## Rpap3 RNA polymerase II-associated protein 3, Mus musculus

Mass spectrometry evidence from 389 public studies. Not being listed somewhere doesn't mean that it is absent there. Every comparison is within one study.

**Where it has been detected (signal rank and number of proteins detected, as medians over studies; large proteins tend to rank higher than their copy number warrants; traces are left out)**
Pfa1 cells [#260 of 4100 (1 study)]
immortalized macrophages [#530 of 4900 (1 study)]
B16-F10 cells [#660 of 7400 (1 study)]
ML-1 cells [#700 of 7000 (1 study)]
lymph node T cells [#760 of 7000 (1 study)]
B16 cells [#700 of 5600 (1 study)]
embryo head [#840 of 7400 (1 study)]
E0771 cells [#830 of 6000 (1 study)]
NSC-34 cells [#970 of 6300 (1 study)]
spermatogonia [#1100 of 5900 (2 studies, 830 to 1300)]
MIN6 cells [#1400 of 8300 (1 study)]
lung fibroblasts [#1300 of 7100 (1 study)]
spermatocytes [#1300 of 7000 (1 study)]
round spermatids [#1200 of 6100 (2 studies, 700 to 1700)]
activated CD4+ T cells [#1100 of 4600 (2 studies)]
spinal cord neural stem cells [#1200 of 5400 (1 study)]
MH22a cells [#1300 of 6300 (1 study)]
blood progenitor cells [#1500 of 8300 (1 study)]
induced regulatory T cells [#1000 of 3800 (1 study)]
Th2 cells [#1500 of 7200 (2 studies, 920 to 2000)]
LLC cells [#1300 of 5500 (1 study)]
somites [#1600 of 7500 (1 study)]
anterior presomitic mesoderm [#1600 of 7500 (1 study)]
posterior presomitic mesoderm [#1600 of 7400 (1 study)]
Hepa 1-6 cells [#1500 of 6100 (2 studies, 220 to 2700)]
primary neurons [#1800 of 9200 (1 study)]
head [#1500 of 5800 (1 study)]
MutuDC cells [#1500 of 6400 (1 study)]
pluripotent stem cells [#1700 of 7000 (1 study)]
Neuro-2a cells [#1500 of 5200 (4 studies, 1100 to 3200)]
morula [#1400 of 4300 (2 studies, 840 to 1900)]
fibroblasts [#1700 of 6400 (2 studies, 1500 to 2000)]
embryo [#1600 of 5400 (2 studies, 1500 to 1600)]
bone marrow inflammatory monocytes [#1800 of 6700 (1 study)]
subcutaneous adipose tissue [#1700 of 6200 (2 studies, 1400 to 2100)]
MEF cells [#1600 of 5100 (1 study)]
liver sinusoidal endothelial cells [#1800 of 6500 (1 study)]
T cells [#1800 of 6100 (3 studies, 1700 to 2100)]
embryonic stem cells [#1600 of 5000 (23 studies, middle half 1300 to 2000)]
visceral adipose tissue [#1800 of 6300 (2 studies, 1300 to 2300)]
mammary tumor cells [#1200 of 2700 (1 study)]
Th17 cells [#1600 of 4600 (2 studies, 1000 to 2100)]
gastruloids [#1600 of 5000 (1 study)]
activated splenocytes [#1600 of 5000 (1 study)]
cortical astrocytes [#1900 of 6500 (1 study)]
BMA3.1A7 cells [#1700 of 5500 (1 study)]
lung tumor-derived cells [#1100 of 2000 (1 study)]
mIMCD-3 cells [#1700 of 5100 (2 studies, 1600 to 1800)]
N9 microglia [#1900 of 6300 (1 study)]
mini-oocytes [#1900 of 6000 (1 study)]
LM3 cells [#1800 of 5800 (1 study)]
activated T cells [#1200 of 2300 (1 study)]
testis [#1900 of 5900 (7 studies, 860 to 3200)]
blastocyst [#1600 of 4400 (3 studies, 1600 to 1700)]
embryonic fibroblasts [#2000 of 6400 (21 studies, middle half 1600 to 2500)]
brown adipose tissue [#1900 of 6000 (4 studies, 1400 to 4000)]
CGR8 cells [#1900 of 6000 (1 study)]
pancreatic cancer organoids [#1800 of 5100 (1 study)]
retinal progenitor cells [#1700 of 4700 (1 study)]
muscle satellite cells [#1300 of 2700 (1 study)]
MII oocytes [#1800 of 5200 (3 studies, 1300 to 2500)]
iKras PDAC cells [#1800 of 5100 (1 study)]
pre-B cells [#1400 of 3100 (1 study)]
Pfa1 embryonic fibroblasts [#1100 of 1900 (1 study)]
Ba/F3 cells [#1800 of 4900 (3 studies, 1500 to 2200)]
cancer-associated fibroblasts [#1900 of 5500 (1 study)]
CD8+ T cells [#2200 of 6700 (11 studies, middle half 1600 to 2700)]
B cells [#2200 of 6800 (2 studies, 1600 to 2700)]
preCFU-E bone marrow progenitors [#1700 of 4400 (1 study)]
bone marrow pro/pre-B cells [#1700 of 4200 (1 study)]
MPC3 cells [#1300 of 2500 (1 study)]
Hoxb8-FL cells [#1400 of 2600 (1 study)]
skin fibroblasts [#2000 of 5400 (1 study)]
CLU177 cells [#1800 of 4100 (1 study)]
activated B cells [#2400 of 7800 (2 studies, 1900 to 3000)]
lung adenocarcinoma cells [#2100 of 5500 (1 study)]
late 1-cell embryo [#2000 of 5200 (2 studies, 1800 to 2300)]
neocortex [#2000 of 5100 (1 study)]
GT1-7 cells [#1700 of 3700 (1 study)]
cortical neurons (Mus musculus with West Nile virus) [#2000 of 4800 (1 study)]
spinal cord macrophages [#2600 of 8400 (1 study)]
pancreatic cancer cells [#2400 of 7100 (1 study)]
immortalized bone marrow-derived macrophages [#1900 of 4400 (5 studies, 1700 to 2600)]
muscle stem cells [#2400 of 6900 (1 study)]
NIH-3T3 cells [#2100 of 5300 (6 studies, 1700 to 2500)]
RAW264.7 cells [#2000 of 5100 (4 studies, 780 to 2500)]
kidney medullary cells [#1900 of 4200 (1 study)]
astrocytes [#2400 of 6800 (2 studies, 830 to 3900)]
thymus [#2600 of 7800 (3 studies, 1900 to 2800)]
neural stem cells [#2300 of 6500 (2 studies, 2100 to 2600)]
RAW264.7 cells (Mus musculus with Streptococcus suis) [#1600 of 2800 (1 study)]
IMG microglial cells [#2600 of 7700 (2 studies, 2500 to 2700)]
AML cells [#2200 of 5600 (1 study)]
podocytes [#2600 of 7400 (1 study)]
hepatoma cells [#2800 of 8600 (1 study)]
cytotoxic T cells [#2500 of 6600 (5 studies, 2100 to 2600)]
intestinal crypts [#2000 of 4100 (1 study)]
forebrain [#2700 of 7600 (1 study)]
cortical neurons [#2400 of 6000 (5 studies, 880 to 4200)]
preMegE bone marrow progenitors [#2000 of 4200 (1 study)]
CT26 cells [#1400 of 2100 (1 study)]
KPK cells [#1900 of 3700 (1 study)]
lung tumor [#2200 of 5000 (2 studies, 2100 to 2400)]
naive CD4+ T cells [#2000 of 4200 (2 studies, 1500 to 2600)]
neuroblastoma tumor [#2900 of 8200 (2 studies, 2700 to 3100)]
bone marrow-derived macrophages [#2700 of 7100 (4 studies, 1800 to 3600)]
colon epithelial cells [#2500 of 5800 (4 studies, 2200 to 2700)]
BV-2 cells [#2600 of 6200 (3 studies, 1700 to 3600)]
cortical cultures [#2100 of 4200 (1 study)]
glomeruli [#3300 of 9700 (1 study)]
spleen B cells [#2500 of 5900 (2 studies, 2500 to 2600)]
Hoxb8 progenitor cells [#2300 of 4800 (1 study)]
J774A.1 cells [#2600 of 5900 (1 study)]
small cell lung cancer cells [#2500 of 5700 (1 study)]
natural killer cells [#2300 of 4600 (1 study)]
thalamus [#3200 of 8800 (1 study)]
AML12 cells [#2200 of 4100 (3 studies, 2100 to 2900)]
embryonic cerebral cortex [#2700 of 6200 (2 studies, 2400 to 3100)]
hematopoietic progenitor cells [#2800 of 6600 (1 study)]
oocytes [#2100 of 3700 (3 studies, 2000 to 3600)]
NCU10K cells [#2100 of 3600 (1 study)]
full-grown oocytes [#2200 of 3800 (2 studies, 1900 to 2600)]
blood myeloid cells [#2800 of 6000 (1 study)]
cerebral cortex [#3000 of 6600 (5 studies, 1700 to 4100)]
diaphragm [#2800 of 6100 (1 study)]
colon epithelium (Mus musculus with Citrobacter rodentium) [#2900 of 6300 (1 study)]
small intestine [#2900 of 6000 (2 studies, 2300 to 3400)]
pancreatic epithelial cells [#2700 of 5400 (1 study)]
pancreatic islets [#3400 of 8400 (3 studies, 2700 to 3800)]
retina [#2500 of 4500 (7 studies, 690 to 3000)]
CD4+ T cells [#3200 of 7100 (7 studies, 1900 to 3800)]
kidney [#3200 of 6800 (9 studies, middle half 2800 to 4100)]
heart left ventricle [#2800 of 5100 (2 studies, 2400 to 3100)]
cortical cultures (Mus musculus with Human alphaherpesvirus 1) [#2500 of 4100 (1 study)]
late 2-cell embryo [#2800 of 5200 (2 studies, 2700 to 2900)]
epididymal white adipose tissue [#3100 of 6200 (3 studies, 3000 to 4500)]
hippocampus [#3000 of 5700 (10 studies, middle half 2800 to 3300)]
spleen T cells [#2300 of 3300 (1 study)]
mast cells [#3200 of 6600 (1 study)]
C2C12 cells [#3100 of 6100 (2 studies, 2700 to 3500)]
tenocytes [#3200 of 6200 (1 study)]
reprogrammed hepatocytes [#2500 of 3800 (1 study)]
KP-1 cells [#2400 of 3600 (1 study)]
liver [#3200 of 6400 (29 studies, middle half 2800 to 4000)]
bone marrow [#3600 of 7600 (2 studies, 3200 to 3900)]
spinal cord stem cell cultures [#3600 of 7700 (1 study)]
fetal liver HSPCs [#2500 of 3800 (1 study)]
hippocampal neurons [#3600 of 7300 (2 studies, 3400 to 3700)]
lineage-negative bone marrow cells [#2600 of 4000 (1 study)]
spleen [#3600 of 7500 (9 studies, middle half 3100 to 3800)]
femur [#3300 of 6200 (1 study)]
dorsal root ganglion [#3800 of 7900 (3 studies, 3200 to 4900)]
heart [#3300 of 5900 (5 studies, 2200 to 4400)]
naive CD8+ T cells [#2900 of 4700 (2 studies, 2700 to 3200)]
gonadal adipose tissue [#3400 of 6400 (1 study)]
large intestine [#3700 of 7300 (1 study)]
bEnd.3 cells [#3200 of 5300 (2 studies, 3000 to 3400)]
intestinal organoids [#3200 of 5300 (2 studies, 2900 to 3500)]
pericytes [#3100 of 5000 (1 study)]
microglia [#3800 of 7400 (3 studies, 1700 to 3900)]
forebrain excitatory neurons [#3000 of 4700 (1 study)]
brain [#3600 of 6600 (19 studies, middle half 2600 to 3900)]
ovary [#3700 of 6900 (2 studies, 3500 to 4000)]
peritoneal exudate cells [#3100 of 4700 (1 study)]
calvaria [#3000 of 4600 (1 study)]
lung [#3700 of 6800 (10 studies, middle half 3400 to 4500)]
primary myoblasts [#3500 of 6000 (1 study)]
peritoneal mast cells [#3200 of 4700 (1 study)]
neural retina [#3700 of 6200 (2 studies, 2600 to 4700)]
γδT17 cells [#3600 of 6100 (1 study)]
prefrontal cortex [#3700 of 6200 (3 studies, 3200 to 4300)]
pancreas [#4100 of 7400 (2 studies, 4000 to 4200)]
striatum [#4200 of 7800 (3 studies, 2200 to 4300)]
forearm bone [#3800 of 6400 (1 study)]
pelvis [#3700 of 6100 (1 study)]
skeletal muscle [#4200 of 7500 (2 studies, 3900 to 4400)]
kidney glomerulus [#4600 of 8800 (1 study)]
macrophages [#3600 of 5500 (2 studies, 3400 to 3800)]
hypothalamus [#3900 of 6300 (3 studies, 3200 to 4400)]
paw skin [#4100 of 6900 (2 studies, 3900 to 4300)]
subcutaneous white adipose tissue [#4100 of 7100 (2 studies, 3500 to 4800)]
gonadal white adipocytes [#4400 of 7600 (1 study)]
preosteoclasts [#3800 of 5600 (1 study)]
peritoneal macrophages [#4200 of 6800 (1 study)]
left atrium [#3800 of 5500 (1 study)]
brain endothelial cells [#4400 of 7200 (1 study)]
right atrium [#3800 of 5500 (1 study)]
cultured microglia [#4400 of 7000 (1 study)]
stomach [#4600 of 7700 (3 studies, 4100 to 5400)]
intestine [#4700 of 7800 (2 studies, 4200 to 5200)]
colon [#5000 of 8800 (3 studies, 260 to 5100)]
cerebellum [#4500 of 6900 (3 studies, 4000 to 4900)]
glomerulus [#4700 of 7200 (2 studies, 4000 to 5300)]
sciatic nerve [#4600 of 7000 (3 studies, 3100 to 4700)]
adipose tissue [#4500 of 6500 (1 study)]
thoracic aorta [#5100 of 7900 (1 study)]
intestinal epithelial cells [#4900 of 7300 (1 study)]

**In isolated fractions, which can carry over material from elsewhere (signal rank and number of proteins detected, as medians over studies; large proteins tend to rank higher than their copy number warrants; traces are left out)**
cerebral cortex, cytosol [#390 of 8200 (1 study)]
hippocampus, cytosol [#410 of 7800 (1 study)]
stem cells, chromatin [#320 of 4600 (1 study)]
cerebral cortex, synaptosomes [#770 of 8100 (1 study)]
hippocampus, synaptosomes [#980 of 8100 (1 study)]
brain endothelial cells, extracellular vesicles [#970 of 4900 (1 study)]
MH-S cells, extracellular vesicles [#1200 of 4300 (1 study)]
bone marrow, cytoplasm [#1600 of 8000 (1 study)]

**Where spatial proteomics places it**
nucleus [liver]

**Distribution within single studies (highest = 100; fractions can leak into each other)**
blastocyst 100, MII oocytes 74, late 1-cell embryo 74, morula 71, down to 4-cell embryo 35
BV-2 cells 100, cultured microglia 22, microglia 9
small intestine 100, liver 87, spleen 72, bone marrow 70, down to heart 41
dorsal spinal cord 100, dorsal root ganglion 49, paw skin 42, sciatic nerve 30

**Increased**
8-cell embryo vs 4-cell embryo [mouse oocytes and preimplantation embryos]: 1.5× (n=3)
LPS + IL-4 stimulation vs naive [primary B cells from mouse lymph nodes, activated in culture]: 1.8× (n=3)
activated vs naive [primary B cells from mouse lymph nodes]: 2× (n=3)
LPS and IL-4 (24 h) vs naive [CD19+ B cells sorted from lymph nodes of adult C57BL/6 mice]: 1.8× (n=3)
anti-CD40 (40 h) vs naive [B cells purified from lymph nodes of adult C57BL/6 mice]: 1.6× (n=3)
anti-CD40 + IL-4 (40 h) vs naive [B cells purified from lymph nodes of adult C57BL/6 mice]: 1.9× (n=3)
anti-IgM (40 h) vs naive [B cells purified from lymph nodes of adult C57BL/6 mice]: 2.2× (n=3)
anti-IgM + anti-CD40 (40 h) vs naive [B cells purified from lymph nodes of adult C57BL/6 mice]: 2.3× (n=3); this study has 2 more such comparisons
blastocyst vs full-grown oocyte [blastocysts from C57BL/6J female x PWK/PhJ male mice, cultured in vitro from 8-cell embryos vs full-grown oocytes of C57BL/6J female mice]: 2.1× (n=2)
Ant2 knockout vs wild type [CD8 T cells from spleen of mice]: quantified only in Ant2 knockout (n=5)
CD3/CD28 stimulation for 48 h vs not stimulated, Foxk1 knockout [CD8+ T cells from wild-type mice]: 2.2× (n=4)
48 h of epiblast-like cell induction vs untreated [mouse embryonic stem cells (E14TG2a) differentiated towards epiblast-like cells]: 1.5× (n=4)
72 h of epiblast-like cell induction vs untreated [mouse embryonic stem cells (E14TG2a) differentiated towards epiblast-like cells]: 1.5× (n=4)
4F mini-oocytes (day 21) vs in vivo fully grown oocytes [oocyte-like cells (mini-oocytes) induced in culture from mouse embryonic stem cells vs fully grown oocytes collected from ovaries of mice]: 2.8× (n=3)
8F mini-oocytes (day 21) vs in vivo fully grown oocytes [oocyte-like cells (mini-oocytes) induced in culture from mouse embryonic stem cells vs fully grown oocytes collected from ovaries of mice]: 1.9× (n=3)
24 h activation with anti-CD3/CD28 vs resting, young mice [naive CD4+ T cells purified from spleens of mice]: 4.2× (n=3)
Ube2h conditional knockout vs wild type [sorted blood reticulocytes of mice]: 2.2× (n=3)
Ypel5 conditional knockout vs wild type [sorted blood reticulocytes of mice]: 1.7× (n=3)
Ube2h conditional knockout (Vav1-Cre) vs wild type [sorted blood reticulocytes of mice]: 2.2× (n=3)
Maea conditional knockout (Vav1-Cre) vs wild type [sorted blood reticulocytes of mice]: 2.9× (n=2)
early pachytene vs zygotene spermatocytes [sorted male germ cells from mouse testis]: 1.5× (n=3)

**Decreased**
4 weeks vs 1 week of age [brain of C57BL/6J mice]: 1.7× (n=9)
high-fat diet vs normal chow diet [interscapular brown adipose tissue of mice]: 1.3× (n=4)
CYLD-deficient vs wild-type, day 3 of reprogramming [mouse embryonic fibroblasts and early iPSC colonies during reprogramming with Yamanaka factors]: 1.5× (n=3)
day 4 neutrophils vs day 0 progenitors, control cells [neutrophils differentiated from mouse Hoxb8 cells for 4 days vs mouse Hoxb8 cell-derived progenitors, before differentiation]: 17× (n=3)
Pam3CSK4 (100 ng/mL, 6 h) vs untreated [immortalized bone-marrow-derived macrophages from mice]: 1.8× (n=3)
Pam3CSK4 priming then transfected Kdo2-lipid A vs untreated [immortalized bone-marrow-derived macrophages from mice]: 1.7× (n=3)
differentiated enterocyte-like state (Wnt inhibition with IWP-2) vs crypt-like state (Wnt stimulation with CHIR99021) [mini-gut organoids grown from mouse Lgr5+ intestinal stem cells in Matrigel]: 2.6× (n=3)
differentiated (Wnt inhibition, IWP-2) vs crypt-like (Wnt stimulation, CHIR99021) [mini-gut organoids grown in Matrigel from mouse Lgr5+ intestinal stem cells]: 2.3× (n=3)
late 2-cell embryo vs late 1-cell embryo [mouse oocytes and preimplantation embryos]: 1.9× (n=3)
old (24 months) vs young (3 months) [whole lung of C57BL/6 mice]: quantified only in young (n=4)
osmotic stress (sucrose 450 mosm/L, 24 h) vs control medium, both mock transfected [mouse embryonic fibroblast (MEF) cells]: 1.7× (n=5)
osmotic stress (sucrose 450 mosm/L, 24 h) vs control medium, both Bpgm knockdown [mouse embryonic fibroblast (MEF) cells]: 1.5× (n=5)
cycloheximide vs control [mouse NIH/3T3 fibroblasts]: 1.9× (n=4)
postnatal day 15 vs day 10 [oocytes isolated from mouse ovaries]: 2.2× (n=6)
NHWD870 (4 mg/kg, 3 weeks) vs untreated [testis of six-week-old male C57 mice]: 1.3× (n=3)

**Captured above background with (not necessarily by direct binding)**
astrocyte TurboID pull-down vs tdTomato control pull-down, both LPS-injected [streptavidin pull-downs of biotinylated proteins from cortex of adult mice with astrocyte-specific AAV expression]: 6.4× (n=3)
Myc-BirA*-TRIM9 deltaRING pull-down vs Myc-BirA* alone [streptavidin pull-downs of biotinylated proteins from cultured mouse embryonic cortical neurons]: 2.3× (n=2)
Myc-BirA*-TRIM67 deltaRING pull-down vs Myc-BirA* alone [streptavidin pull-downs of biotinylated proteins from cultured mouse embryonic cortical neurons]: 3× (n=2)
FLAG-Eif4a2 PTC pull-down vs empty FLAG vector [anti-FLAG pull-downs from Eif4a2-knockout mouse embryonic stem cells]: quantified only in Eif4a2 PTC (n=3)
anti-RNAPII pull-down vs IgG control, DMSO-treated cells [immunoprecipitates from mouse DPY30-mAID embryonic stem cells]: 18× (n=3)
anti-RNAPII pull-down vs IgG control, auxin-treated cells (8 h) [immunoprecipitates from mouse DPY30-mAID embryonic stem cells]: 14× (n=3)
BirA*-ILK proximity labelling vs BirA* control [streptavidin pull-downs of biotinylated proteins from mouse im-PSC-C2 pancreatic fibroblasts]: quantified only in ILK bait (n=3)
biotin added vs no biotin, after yeast cell uptake [streptavidin pull-downs from mouse MuTuDC dendritic cells expressing TurboID-IRAP]: 2.1× (n=4)
wild-type Cplx4 peptide pull-down vs SNARE-binding-deficient mutant Cplx4 peptide pull-down [Cplx4 peptide affinity purifications from detergent extracts of adult mouse retina]: 6.9× (n=6, technical repeats)
PP1γ antibody pull-down vs IgG control [anti-PP1γ immunoprecipitation from testis of adult C57BL/6 mice]: quantified only in PP1γ IP (n=3)

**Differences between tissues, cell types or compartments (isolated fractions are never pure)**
MoVes vs large EVs [extracellular vesicles from mouse 4T1 breast cancer cells]: 2.8× lower (n=3)
dorsal spinal cord vs dorsal root ganglia [Mus musculus]: 2× higher (n=6)
nucleus vs cytosol [mouse neural stem cells]: 1.9× lower (n=4)
thymus vs spleen [Mus musculus]: 2× higher (n=3)

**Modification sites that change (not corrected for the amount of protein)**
S117 and/or S120 and/or S122 phosphorylation (Q9D706): Fgfr2 lacking exon 18 overexpression vs GFP [mouse NMuMG mammary epithelial cells stably expressing the indicated construct]: 1.8× higher (n=4)
S429 phosphorylation (Q9D706): dexamethasone vs untreated, both insulin-stimulated [mouse 3T3-L1 adipocytes differentiated in culture]: 1.7× lower (n=4)
S429 phosphorylation (Q9D706): dexamethasone vs untreated, both unstimulated [mouse 3T3-L1 adipocytes differentiated in culture]: 1.7× lower (n=4)
S429 phosphorylation (Q9D706): JAK2 V617F vs wild-type JAK2, both untreated [mouse Ba/F3 pro-B cells expressing JAK2]: 2× lower (n=4)
S429 phosphorylation (Q9D706): pilocarpine-induced status epilepticus vs mock treatment, both 4 h after, diazepam given to both [hippocampus of adult male C57BL/6N mice]: 1.4× lower (n=4)
S429 phosphorylation (Q9D706): Fgfr2 lacking exon 18 overexpression vs GFP [mouse NMuMG mammary epithelial cells stably expressing the indicated construct]: 2.2× higher (n=4)
S429 phosphorylation (Q9D706): Fgfr2 lacking exon 18 vs full-length Fgfr2 [mouse NMuMG mammary epithelial cells stably expressing the indicated construct]: 1.5× higher (n=4)
S88 phosphorylation (Q9D706): Fgfr2 lacking exon 18 overexpression vs GFP [mouse NMuMG mammary epithelial cells stably expressing the indicated construct]: quantified only in Fgfr2-dE18 (n=4)
Y89 phosphotyrosine (Q9D706): Fgfr2 lacking exon 18 vs full-length Fgfr2 [mouse NMuMG mammary epithelial cells stably expressing the indicated construct]: 1.8× lower (n=3)